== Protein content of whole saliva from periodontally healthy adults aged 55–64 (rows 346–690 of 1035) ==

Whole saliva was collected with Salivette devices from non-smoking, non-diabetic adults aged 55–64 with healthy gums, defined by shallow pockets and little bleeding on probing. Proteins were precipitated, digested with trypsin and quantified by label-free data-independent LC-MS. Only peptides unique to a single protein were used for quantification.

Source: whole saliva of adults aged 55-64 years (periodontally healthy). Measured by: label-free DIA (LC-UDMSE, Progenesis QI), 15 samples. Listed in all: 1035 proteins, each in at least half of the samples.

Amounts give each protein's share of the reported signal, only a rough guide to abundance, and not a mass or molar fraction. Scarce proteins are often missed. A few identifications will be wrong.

346. SOD1, Superoxide dismutase [Cu-Zn] — 0.043%
347. SPARCL1, SPARC-like protein 1 — 0.043%
348. SETD3, Actin-histidine N-methyltransferase — 0.043%
349. PYGB, Glycogen phosphorylase, brain form — 0.042%
350. DIAPH2, Protein diaphanous homolog 2 — 0.042%
351. MYL6, Myosin light polypeptide 6 — 0.042%
352. TAOK1, Serine/threonine-protein kinase TAO1 — 0.042%
353. SH3GL1, Endophilin-A2 — 0.042%
354. NRXN3, Neurexin-3 — 0.041%
355. PRDX5, Peroxiredoxin-5, mitochondrial — 0.041%
356. KV119_HUMAN, Ig kappa chain V-I region Wes — 0.041%
357. APOH, Beta-2-glycoprotein 1 — 0.041%
358. AKR1B10, Aldo-keto reductase family 1 member B10 — 0.041%
359. TAGLN3, Transgelin-3 — 0.041%
360. PDIA3, Protein disulfide-isomerase A3 — 0.041%
361. CALR, Calreticulin — 0.041%
362. MARCHF7, E3 ubiquitin-protein ligase MARCHF7 — 0.041%
363. YWHAE, 14-3-3 protein epsilon — 0.04%
364. THOC7, THO complex subunit 7 — 0.04%
365. KDM5D, Lysine-specific demethylase 5D — 0.039%
366. KRT84, Keratin, type II cuticular Hb4 — 0.039%
367. CES1, Liver carboxylesterase 1 — 0.039%
368. MFRP, Membrane frizzled-related protein — 0.039%
369. PPM1M, Protein phosphatase 1M — 0.039%
370. TRIM52, E3 ubiquitin-protein ligase TRIM52 — 0.039%
371. MACROH2A2, Core histone macro-H2A.2 — 0.039%
372. GOLM1, Golgi membrane protein 1 — 0.038%
373. LSR, Lipolysis-stimulated lipoprotein receptor — 0.038%
374. SERPINB10, Serpin B10 — 0.038%
375. S100P, Protein S100-P — 0.037%
376. LRG1, Leucine-rich alpha-2-glycoprotein — 0.037%
377. KLK6, Kallikrein-6 — 0.037%
378. FAM185A, Protein FAM185A — 0.037%
379. ANXA2P2, Putative annexin A2-like protein — 0.037%
380. ACTR2, Actin-related protein 2 — 0.037%
381. RAB7A, Ras-related protein Rab-7a — 0.037%
382. ACTBL2, Beta-actin-like protein 2 — 0.037%
383. PSAP, Prosaposin — 0.036%
384. GLO1, Lactoylglutathione lyase — 0.036%
385. SERPINB6, Serpin B6 — 0.036%
386. CA1, Carbonic anhydrase 1 — 0.036%
387. ITGAM, Integrin alpha-M — 0.036%
388. CTSB, Cathepsin B — 0.036%
389. PARK7, Parkinson disease protein 7 — 0.036%
390. TMPRSS11E, Transmembrane protease serine 11E — 0.036%
391. PRDX6, Peroxiredoxin-6 — 0.035%
392. HSPB1, Heat shock protein beta-1 — 0.035%
393. GRB2, Growth factor receptor-bound protein 2 — 0.035%
394. PRKCSH, Glucosidase 2 subunit beta — 0.035%
395. RAB39B, Ras-related protein Rab-39B — 0.035%
396. C2orf16, Uncharacterized protein C2orf16 — 0.034%
397. FAM9A, Protein FAM9A — 0.034%
398. PSMB8, Proteasome subunit beta type-8 — 0.034%
399. IL18, Interleukin-18 — 0.034%
400. AHCY, Adenosylhomocysteinase — 0.034%
401. HV305_HUMAN, Ig heavy chain V-III region BRO — 0.034%
402. RAB3B, Ras-related protein Rab-3B — 0.034%
403. PAM, Peptidyl-glycine alpha-amidating monooxygenase — 0.034%
404. TM4SF18, Transmembrane 4 L6 family member 18 — 0.033%
405. TCF20, Transcription factor 20 — 0.033%
406. MYH9, Myosin-9 — 0.033%
407. EHBP1L1, EH domain-binding protein 1-like protein 1 — 0.033%
408. LINC00474, Putative uncharacterized protein encoded by LINC00474 — 0.033%
409. CEACAM1, Cell adhesion molecule CEACAM1 — 0.032%
410. IL36RN, Interleukin-36 receptor antagonist protein — 0.032%
411. HSP90AA2P, Heat shock protein HSP 90-alpha A2 — 0.032%
412. BNC2, Zinc finger protein basonuclin-2 — 0.032%
413. RAC1, Ras-related C3 botulinum toxin substrate 1 — 0.032%
414. AZU1, Azurocidin — 0.032%
415. DPP4, Dipeptidyl peptidase 4 — 0.032%
416. PLTP, Phospholipid transfer protein — 0.031%
417. CORO1A, Coronin-1A — 0.031%
418. PRDX2, Peroxiredoxin-2 — 0.031%
419. CAPG, Macrophage-capping protein — 0.031%
420. PVRL4, Poliovirus receptor-related protein 4 — 0.03%
421. EFHD2, EF-hand domain-containing protein D2 — 0.03%
422. DACT1, Dapper homolog 1 — 0.03%
423. PPP1R7, Protein phosphatase 1 regulatory subunit 7 — 0.03%
424. SMARCD1, SWI/SNF-related matrix-associated actin-dependent regulator of chromatin subfamily D member 1 — 0.029%
425. FAH, Fumarylacetoacetase — 0.029%
426. ANKRD35, Ankyrin repeat domain-containing protein 35 — 0.029%
427. PI4KA, Phosphatidylinositol 4-kinase alpha — 0.029%
428. FAM3D, Protein FAM3D — 0.029%
429. AAAS, Aladin — 0.029%
430. LDHAL6A, L-lactate dehydrogenase A-like 6A — 0.029%
431. IGHA2, Immunoglobulin heavy constant alpha 2 — 0.028%
432. MEGF6, Multiple epidermal growth factor-like domains protein 6 — 0.028%
433. EFHD1, EF-hand domain-containing protein D1 — 0.028%
434. NXF2, Nuclear RNA export factor 2 — 0.028%
435. LZTS1, Leucine zipper putative tumor suppressor 1 — 0.028%
436. GLOD4, Glyoxalase domain-containing protein 4 — 0.027%
437. TMPRSS11D, Transmembrane protease serine 11D — 0.027%
438. PLD1, Phospholipase D1 — 0.027%
439. ZNF572, Zinc finger protein 572 — 0.026%
440. HV304_HUMAN, Ig heavy chain V-III region TIL — 0.026%
441. CHIT1, Chitotriosidase-1 — 0.026%
442. TPM1, Tropomyosin alpha-1 chain — 0.026%
443. ALS2, Alsin — 0.026%
444. PGLYRP1, Peptidoglycan recognition protein 1 — 0.026%
445. PPL, Periplakin — 0.026%
446. RAB25, Ras-related protein Rab-25 — 0.026%
447. KRT6A, Keratin, type II cytoskeletal 6A — 0.026%
448. SP100, Nuclear autoantigen Sp-100 — 0.026%
449. PDIA4, Protein disulfide-isomerase A4 — 0.025%
450. RAD18, E3 ubiquitin-protein ligase RAD18 — 0.025%
451. KRT16, Keratin, type I cytoskeletal 16 — 0.025%
452. CFH, Complement factor H — 0.025%
453. NEFL, Neurofilament light polypeptide — 0.025%
454. EFCAB6, EF-hand calcium-binding domain-containing protein 6 — 0.025%
455. TSPAN14, Tetraspanin-14 — 0.025%
456. IGLV4-3, Immunoglobulin lambda variable 4-3 — 0.025%
457. ERP44, Endoplasmic reticulum resident protein 44 — 0.025%
458. POTEKP, Putative beta-actin-like protein 3 — 0.024%
459. KRT14, Keratin, type I cytoskeletal 14 — 0.024%
460. CHI3L2, Chitinase-3-like protein 2 — 0.024%
461. NME9, Thioredoxin domain-containing protein 6 — 0.024%
462. ARHGDIA, Rho GDP-dissociation inhibitor 1 — 0.024%
463. PGM1, Phosphoglucomutase-1 — 0.024%
464. IGLV3-1, Immunoglobulin lambda variable 3-1 — 0.024%
465. MMP8, Neutrophil collagenase — 0.024%
466. NFATC2IP, NFATC2-interacting protein — 0.023%
467. GSTO1, Glutathione S-transferase omega-1 — 0.023%
468. OLFM4, Olfactomedin-4 — 0.023%
469. SERPING1, Plasma protease C1 inhibitor — 0.023%
470. PSMA5, Proteasome subunit alpha type-5 — 0.023%
471. SYDE2, Rho GTPase-activating protein SYDE2 — 0.022%
472. ELANE, Neutrophil elastase — 0.022%
473. KRT7, Keratin, type II cytoskeletal 7 — 0.022%
474. PDE4B, 3',5'-cyclic-AMP phosphodiesterase 4B — 0.022%
475. BLVRB, Flavin reductase (NADPH) — 0.022%
476. PRDX3, Thioredoxin-dependent peroxide reductase, mitochondrial — 0.022%
477. PDXK, Pyridoxal kinase — 0.022%
478. G6PD, Glucose-6-phosphate 1-dehydrogenase — 0.022%
479. S100A6, Protein S100-A6 — 0.022%
480. AMBP, Protein AMBP — 0.022%
481. HV206_HUMAN, Ig heavy chain V-II region WAH — 0.022%
482. ATRN, Attractin — 0.022%
483. HYOU1, Hypoxia up-regulated protein 1 — 0.022%
484. COL6A1, Collagen alpha-1(VI) chain — 0.021%
485. CFI, Complement factor I — 0.021%
486. CLOCK, Circadian locomoter output cycles protein kaput — 0.021%
487. VCL, Vinculin — 0.021%
488. PLOD2, Procollagen-lysine,2-oxoglutarate 5-dioxygenase 2 — 0.021%
489. TIMP1, Metalloproteinase inhibitor 1 — 0.021%
490. CHML, Rab proteins geranylgeranyltransferase component A 2 — 0.021%
491. VCP, Transitional endoplasmic reticulum ATPase — 0.021%
492. TSTD2, Thiosulfate sulfurtransferase/rhodanese-like domain-containing protein 2 — 0.021%
493. HV209_HUMAN, Ig heavy chain V-II region ARH-77 — 0.021%
494. FCER2, Low affinity immunoglobulin epsilon Fc receptor — 0.02%
495. HCK, Tyrosine-protein kinase HCK — 0.02%
496. ADSS2, Adenylosuccinate synthetase isozyme 2 — 0.02%
497. INTS4, Integrator complex subunit 4 — 0.02%
498. HTN3, Histatin-3 — 0.02%
499. PPIAL4A, Peptidyl-prolyl cis-trans isomerase A-like 4A — 0.02%
500. IGKV1-6, Immunoglobulin kappa variable 1-6 — 0.02%
501. RAB4A, Ras-related protein Rab-4A — 0.019%
502. ATP5F1B, ATP synthase F(1) complex subunit beta, mitochondrial — 0.019%
503. ZAP70, Tyrosine-protein kinase ZAP-70 — 0.019%
504. HPR, Haptoglobin-related protein — 0.019%
505. LV104_HUMAN, Ig lambda chain V-I region NIG-64 — 0.019%
506. PRTN3, Myeloblastin — 0.019%
507. RAB2A, Ras-related protein Rab-2A — 0.019%
508. ORM2, Alpha-1-acid glycoprotein 2 — 0.019%
509. SHANK3, SH3 and multiple ankyrin repeat domains protein 3 — 0.019%
510. LNX1, E3 ubiquitin-protein ligase LNX — 0.019%
511. IGLC2, Ig lambda-2 chain C regions — 0.019%
512. LDHC, L-lactate dehydrogenase C chain — 0.019%
513. HBB, Hemoglobin subunit beta — 0.019%
514. CHGB, Secretogranin-1 — 0.019%
515. HBA1, Hemoglobin subunit alpha — 0.019%
516. ERP29, Endoplasmic reticulum resident protein 29 — 0.019%
517. GRN, Progranulin — 0.019%
518. CAMP, Cathelicidin antimicrobial peptide — 0.018%
519. CD59, CD59 glycoprotein — 0.018%
520. IGLL1, Immunoglobulin lambda-like polypeptide 1 — 0.018%
521. MAP3K1, Mitogen-activated protein kinase kinase kinase 1 — 0.018%
522. MYL6B, Myosin light chain 6B — 0.018%
523. SERPINB4, Serpin B4 — 0.018%
524. C11orf70, Uncharacterized protein C11orf70 — 0.017%
525. SEMA3B, Semaphorin-3B — 0.017%
526. KRT77, Keratin, type II cytoskeletal 1b — 0.017%
527. TRMT6, tRNA (adenine(58)-N(1))-methyltransferase non-catalytic subunit TRM6 — 0.017%
528. CCM2, Cerebral cavernous malformations 2 protein — 0.017%
529. PPP6R2, Serine/threonine-protein phosphatase 6 regulatory subunit 2 — 0.017%
530. ATG101, Autophagy-related protein 101 — 0.017%
531. SPINK7, Serine protease inhibitor Kazal-type 7 — 0.017%
532. RBM20, RNA-binding protein 20 — 0.017%
533. RNH1, Ribonuclease inhibitor — 0.017%
534. BPGM, Bisphosphoglycerate mutase — 0.017%
535. NAMPT, Nicotinamide phosphoribosyltransferase — 0.017%
536. UGP2, UTP--glucose-1-phosphate uridylyltransferase — 0.017%
537. ITLN1, Intelectin-1 — 0.017%
538. GGH, Gamma-glutamyl hydrolase — 0.017%
539. KLK11, Kallikrein-11 — 0.017%
540. KRT18, Keratin, type I cytoskeletal 18 — 0.017%
541. KRT71, Keratin, type II cytoskeletal 71 — 0.017%
542. GCA, Grancalcin — 0.016%
543. POLK, DNA polymerase kappa — 0.016%
544. LGALS3, Galectin-3 — 0.016%
545. RAD23B, UV excision repair protein RAD23 homolog B — 0.016%
546. APOBR, Apolipoprotein B receptor — 0.016%
547. RBMXL3, RNA-binding motif protein, X-linked-like-3 — 0.016%
548. ZNF140, Zinc finger protein 140 — 0.016%
549. MOCS2, Molybdopterin synthase catalytic subunit — 0.016%
550. HV322_HUMAN, Ig heavy chain V-III region GAR — 0.016%
551. KRT36, Keratin, type I cuticular Ha6 — 0.016%
552. PRSS27, Serine protease 27 — 0.016%
553. CCDC88A, Girdin — 0.016%
554. HNRNPA2B1, Heterogeneous nuclear ribonucleoproteins A2/B1 — 0.015%
555. CNDP2, Cytosolic non-specific dipeptidase — 0.015%
556. TBCA, Tubulin-specific chaperone A — 0.015%
557. PRPH, Peripherin — 0.015%
558. YWHAG, 14-3-3 protein gamma — 0.015%
559. DPP7, Dipeptidyl peptidase 2 — 0.015%
560. KV308_HUMAN, Ig kappa chain V-III region CLL — 0.015%
561. CD163, Scavenger receptor cysteine-rich type 1 protein M130 — 0.015%
562. HERC6, Probable E3 ubiquitin-protein ligase HERC6 — 0.015%
563. RAB10, Ras-related protein Rab-10 — 0.015%
564. CTSG, Cathepsin G — 0.015%
565. S100A11, Protein S100-A11 — 0.015%
566. TFF3, Trefoil factor 3 — 0.015%
567. KLK13, Kallikrein-13 — 0.015%
568. RBP4, Retinol-binding protein 4 — 0.015%
569. PSMB2, Proteasome subunit beta type-2 — 0.015%
570. ITGAX, Integrin alpha-X — 0.014%
571. KRT79, Keratin, type II cytoskeletal 79 — 0.014%
572. TPM3L_HUMAN, Putative tropomyosin alpha-3 chain-like protein — 0.014%
573. THSD7B, Thrombospondin type-1 domain-containing protein 7B — 0.014%
574. RO60, RNA-binding protein RO60 — 0.014%
575. ARPC2, Actin-related protein 2/3 complex subunit 2 — 0.014%
576. AGO3, Protein argonaute-3 — 0.014%
577. TUFM, Elongation factor Tu, mitochondrial — 0.014%
578. AKR7A2, Aflatoxin B1 aldehyde reductase member 2 — 0.014%
579. PGK2, Phosphoglycerate kinase 2 — 0.014%
580. PKLR, Pyruvate kinase PKLR — 0.014%
581. PDIA6, Protein disulfide-isomerase A6 — 0.014%
582. NUDT5, ADP-sugar pyrophosphatase — 0.014%
583. ERO1B, ERO1-like protein beta — 0.014%
584. RAB14, Ras-related protein Rab-14 — 0.013%
585. KV120_HUMAN, Ig kappa chain V-I region Mev — 0.013%
586. NLRP5, NACHT, LRR and PYD domains-containing protein 5 — 0.013%
587. NRXN1, Neurexin-1 — 0.013%
588. RBM15, RNA-binding protein 15 — 0.013%
589. CBR1, Carbonyl reductase [NADPH] 1 — 0.013%
590. RPA4, Replication protein A 30 kDa subunit — 0.013%
591. ATXN7L1, Ataxin-7-like protein 1 — 0.013%
592. USB1, U6 snRNA phosphodiesterase 1 — 0.013%
593. AIMP2, Aminoacyl tRNA synthase complex-interacting multifunctional protein 2 — 0.013%
594. HBD, Hemoglobin subunit delta — 0.013%
595. LDHB, L-lactate dehydrogenase B chain — 0.013%
596. HIRA, Protein HIRA — 0.013%
597. ZC3H13, Zinc finger CCCH domain-containing protein 13 — 0.013%
598. S100A7, Protein S100-A7 — 0.013%
599. ACOX3, Peroxisomal acyl-coenzyme A oxidase 3 — 0.012%
600. RNPEP, Aminopeptidase B — 0.012%
601. CA2, Carbonic anhydrase 2 — 0.012%
602. BAG3, BAG family molecular chaperone regulator 3 — 0.012%
603. IGHG3, Immunoglobulin heavy constant gamma 3 — 0.012%
604. SIAE, Sialate O-acetylesterase — 0.012%
605. PSMA4, Proteasome subunit alpha type-4 — 0.012%
606. KRT5, Keratin, type II cytoskeletal 5 — 0.012%
607. ZSWIM8, Zinc finger SWIM domain-containing protein 8 — 0.012%
608. LDHAL6B, L-lactate dehydrogenase A-like 6B — 0.012%
609. CLIC1, Chloride intracellular channel protein 1 — 0.012%
610. PSMA6, Proteasome subunit alpha type-6 — 0.012%
611. CCDC158, Coiled-coil domain-containing protein 158 — 0.012%
612. NIT2, Omega-amidase NIT2 — 0.012%
613. RAB3A, Ras-related protein Rab-3A — 0.012%
614. RAB3GAP2, Rab3 GTPase-activating protein non-catalytic subunit — 0.012%
615. MPHOSPH8, M-phase phosphoprotein 8 — 0.012%
616. CRABP2, Cellular retinoic acid-binding protein 2 — 0.011%
617. HSPE1, 10 kDa heat shock protein, mitochondrial — 0.011%
618. HV306_HUMAN, Ig heavy chain V-III region BUT — 0.011%
619. NHERF1, Na(+)/H(+) exchange regulatory cofactor NHE-RF1 — 0.011%
620. ACTR3B, Actin-related protein 3B — 0.011%
621. EEF1A1, Elongation factor 1-alpha 1 — 0.011%
622. TBC1D22B, TBC1 domain family member 22B — 0.011%
623. RP2, Protein XRP2 — 0.011%
624. LCN1P1, Putative lipocalin 1-like protein 1 — 0.011%
625. CDA, Cytidine deaminase — 0.011%
626. KRTAP13-3, Keratin-associated protein 13-3 — 0.011%
627. GYG1, Glycogenin-1 — 0.011%
628. ATP11A, Phospholipid-transporting ATPase IH — 0.011%
629. RC3H1, Roquin-1 — 0.011%
630. ATP13A5, Probable cation-transporting ATPase 13A5 — 0.011%
631. UROD, Uroporphyrinogen decarboxylase — 0.011%
632. RETN, Resistin — 0.011%
633. CYCS, Cytochrome c — 0.011%
634. UBE2N, Ubiquitin-conjugating enzyme E2 N — 0.011%
635. PCMT1, Protein-L-isoaspartate(D-aspartate) O-methyltransferase — 0.011%
636. MTRR, Methionine synthase reductase — 0.011%
637. MBD3, Methyl-CpG-binding domain protein 3 — 0.011%
638. KRT27, Keratin, type I cytoskeletal 27 — 0.01%
639. HRG, Histidine-rich glycoprotein — 0.01%
640. MGP, Matrix Gla protein — 0.01%
641. CPNE8, Copine-8 — 0.01%
642. CDV3, Protein CDV3 homolog — 0.01%
643. IL36G, Interleukin-36 gamma — 0.01%
644. LGALS7, Galectin-7 — 0.01%
645. CLEC3B, Tetranectin — 0.0099%
646. HV319_HUMAN, Ig heavy chain V-III region JON — 0.0099%
647. PLS1, Plastin-1 — 0.0099%
648. TMEM2, Transmembrane protein 2 — 0.0099%
649. NHLH1, Helix-loop-helix protein 1 — 0.0099%
650. XDH, Xanthine dehydrogenase/oxidase — 0.0099%
651. LUM, Lumican — 0.0099%
652. ERAP1, Endoplasmic reticulum aminopeptidase 1 — 0.0097%
653. TNNC2, Troponin C, skeletal muscle — 0.0097%
654. KRT34, Keratin, type I cuticular Ha4 — 0.0097%
655. MYL12A, Myosin regulatory light chain 12A — 0.0096%
656. TIPRL, TIP41-like protein — 0.0095%
657. XRCC6, X-ray repair cross-complementing protein 6 — 0.0095%
658. ANKRD12, Ankyrin repeat domain-containing protein 12 — 0.0093%
659. BIRC5, Baculoviral IAP repeat-containing protein 5 — 0.0093%
660. ITIH2, Inter-alpha-trypsin inhibitor heavy chain H2 — 0.0093%
661. PSMB4, Proteasome subunit beta type-4 — 0.0092%
662. CUTA, Protein CutA — 0.0092%
663. GAA, Lysosomal alpha-glucosidase — 0.0092%
664. PGLS, 6-phosphogluconolactonase — 0.0092%
665. NUTF2, Nuclear transport factor 2 — 0.0091%
666. ZC2HC1B, Zinc finger C2HC domain-containing protein 1B — 0.009%
667. ADAM5, Putative disintegrin and metalloproteinase domain-containing protein 5 — 0.009%
668. HSP90AB1, Heat shock protein HSP 90-beta — 0.009%
669. CHI3L1, Chitinase-3-like protein 1 — 0.0089%
670. GNPDA1, Glucosamine-6-phosphate deaminase 1 — 0.0087%
671. LY96, Lymphocyte antigen 96 — 0.0086%
672. TPT1, Translationally-controlled tumor protein — 0.0086%
673. TACSTD2, Tumor-associated calcium signal transducer 2 — 0.0086%
674. IMPA1, Inositol monophosphatase 1 — 0.0086%
675. ARPC4, Actin-related protein 2/3 complex subunit 4 — 0.0086%
676. GUCA1A, Guanylyl cyclase-activating protein 1 — 0.0086%
677. BTNL2, Butyrophilin-like protein 2 — 0.0085%
678. PPP1R12A, Protein phosphatase 1 regulatory subunit 12A — 0.0084%
679. KRT12, Keratin, type I cytoskeletal 12 — 0.0084%
680. LCN1, Lipocalin-1 — 0.0084%
681. TBL2, Transducin beta-like protein 2 — 0.0083%
682. CLCA4, Calcium-activated chloride channel regulator 4 — 0.0082%
683. RAB20, Ras-related protein Rab-20 — 0.0082%
684. APCS, Serum amyloid P-component — 0.008%
685. ICAM3, Intercellular adhesion molecule 3 — 0.0079%
686. PSMA1, Proteasome subunit alpha type-1 — 0.0077%
687. ABCF1, ATP-binding cassette sub-family F member 1 — 0.0077%
688. RAB3C, Ras-related protein Rab-3C — 0.0077%
689. ENO2, Gamma-enolase — 0.0076%
690. MAK, Serine/threonine-protein kinase MAK — 0.0076%